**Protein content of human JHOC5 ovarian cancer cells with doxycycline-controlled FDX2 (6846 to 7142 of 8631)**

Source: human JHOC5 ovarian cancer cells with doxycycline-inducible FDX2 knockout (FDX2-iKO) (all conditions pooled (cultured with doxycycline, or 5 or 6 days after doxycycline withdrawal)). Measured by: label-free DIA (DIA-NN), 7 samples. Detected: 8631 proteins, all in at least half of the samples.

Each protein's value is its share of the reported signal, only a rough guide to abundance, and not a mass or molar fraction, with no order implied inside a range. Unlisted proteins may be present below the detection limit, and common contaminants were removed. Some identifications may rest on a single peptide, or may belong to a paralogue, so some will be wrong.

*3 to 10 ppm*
- ABCC3
- ABHD5
- ABITRAM
- ACTR1B
- ADCY9
- ADGRF1
- AEN
- AHCYL2
- AIRIM
- AKAP7
- ALKBH8
- ALS2
- ANK1
- ANKRD2
- ANKRD39
- AP4E1
- AP5B1
- AP5Z1
- APBA3
- APLF
- ARL6
- ARRDC3
- ARV1
- ASMTL
- ASPM
- ATP9B
- BBS4
- BLTP1
- BOK
- BRMS1
- BSCL2
- BTBD10
- C3orf33
- C9orf40
- C9orf72
- CABIN1
- CACUL1
- CCDC126
- CCDC82
- CCND3
- CCNL2
- CCSER2
- CDC25B
- CENATAC
- CENPQ
- CHFR
- CHST11
- CIBAR1
- CINP
- CLCN5
- CLIP2
- CNST
- CNTNAP3B/CNTNAP3
- COMMD6
- COQ10B
- CORO2B
- COX18
- COX19
- CPEB2
- CRADD
- CRB3
- CTDSPL
- CYP2J2
- DALRD3
- DEDD
- DENND11
- DENND4B
- DEPDC5
- DGCR2
- DGKQ
- DNAL4
- DOT1L
- DTD2
- DTX2
- DUSP22
- DXO
- EAF1
- EEF1AKMT2
- EFCAB7
- ELF2
- EP300
- ERVK3-1
- ESPL1
- EZH1
- F13A1
- FAM120C
- FAM167A
- FAM184A
- FAM234B
- FAM8A1
- FBRS
- FBXO11
- FCHSD1
- FCSK
- FGGY
- FIGN
- FRMD4B
- FRS2
- FUT9
- FXYD2
- GAS2L1
- GAS6
- GDPD1
- GDPD5
- GJA1
- GLI4
- GPBP1
- GPC1
- GPRC5B
- GRB7
- GSKIP
- HERPUD2
- HIVEP2
- HNRNPCL3/HNRNPCL1/HNRNPCL4
- HOGA1
- HOMER1
- HRH1
- HSPA12B
- HSPBAP1
- ING5
- INO80B
- IPPK
- IRF2
- ISOC2
- ISYNA1
- JMJD4
- KAT2B
- KATNB1
- KCNN4
- KCTD1
- KLF3
- KLHL42
- KMT2C
- KRTCAP2
- LEPROTL1
- LIMS3/LIMS4
- LRRC8B
- LYSMD3
- LYST
- MAPK9
- MDM2
- MECOM
- MEX3C
- MFHAS1
- MFSD8
- MIF4GD
- MIGA2
- MLPH
- MSANTD2
- MSL2
- MT-CO3
- MTHFR
- NBEA
- NDFIP2
- NDOR1
- NEURL1
- NFKBIL1
- NHERF2
- NHSL1
- NLGN1
- NMRK1
- NOTCH1
- NPAT
- NRIP1
- NSUN6
- NT5DC2
- NTN4
- NUDT12
- OBSL1
- ONECUT2
- OSBPL5
- OSMR
- OTC
- PAQR7
- PARP9
- PBX2
- PCGF1
- PDE10A
- PDRG1
- PHF12
- PIGH
- PIGQ
- POC5
- PODXL2
- POMT2
- POSTN
- PPRC1
- PRKAR1B
- PRKCQ
- PRR12
- PRR14
- PRR14L
- PSD3
- PSEN1
- PSMC3IP
- PTEN
- PUSL1
- R3HDM2
- RAB40C
- RAB8B
- RAD52
- RAD9A
- RASSF3
- RBM18
- RFNG
- RHOBTB3
- RILP
- RMDN2
- RNF41
- ROMO1
- RPL11
- RPS6KC1
- RRAGD
- RSAD1
- RTL6
- SAC3D1
- SALL1
- SEC14L1
- SECISBP2
- SECISBP2L
- SELENOP
- SEMA3A
- SEMA4D
- SETD2
- SETD9
- SFR1
- SFXN5
- SH3BP1
- SH3RF2
- SIAE
- SIK3
- SLC26A6
- SLC35B4
- SLC41A1
- SLC41A2
- SMG6
- SMIM20
- SMOX
- SNAPC1
- SNAPC3
- SPATA33
- SPINDOC
- SPSB2
- SREBF2
- SRR
- SRSF8
- ST3GAL1
- STXBP4
- STYX
- SUPT20H
- SYT14
- TASP1
- TBC1D4
- TBL1X
- TCF12
- TDP1
- TEX2
- THAP9
- THUMPD2
- TMEM129
- TMEM183A
- TMEM200B
- TMEM231
- TMEM268
- TMEM67
- TMTC4
- TNFRSF21
- TOB1
- TOB2
- TOMM22
- TOP3A
- TOPORS
- TOR2A
- TRIM14
- TRPT1
- TXNL4B
- UGGT2
- UNK
- USP4
- USP42
- VPS9D1
- VSIG10
- WASF1
- WHR1
- WIPI2
- WRN
- YAE1
- ZC3H12C
- ZDHHC2
- ZFAND5
- ZFYVE9
- ZNF143
- ZNF672
- ZNHIT3
- ZRSR2
- ZYG11B
- ZZZ3